# gapA – Glyceraldehyde-3-phosphate dehydrogenase, Pseudomonas putida

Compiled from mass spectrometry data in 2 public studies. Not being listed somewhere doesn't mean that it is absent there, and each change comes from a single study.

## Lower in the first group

CRISPRi PP_0368+PP_0437 vs control strain — Pseudomonas putida KT2440 CRISPRi strains engineered for isoprenol production — 1.7x (n=3)
CRISPRi PP_0751+PP_4191 vs control strain — Pseudomonas putida KT2440 CRISPRi strains engineered for isoprenol production — 1.9x (n=3)
CRISPRi PP_0751+PP_4192 vs control strain — Pseudomonas putida KT2440 CRISPRi strains engineered for isoprenol production — 2.9x (n=3)
CRISPRi PP_0813+PP_0814+PP_0815 vs control strain — Pseudomonas putida KT2440 CRISPRi strains engineered for isoprenol production — 1.8x (n=3)
acetate vs glucose as sole carbon source — rhamnolipid-producing Pseudomonas putida JAG1 (KT2440 derivative) cells grown in M9 mineral medium — 6.9x (n=5)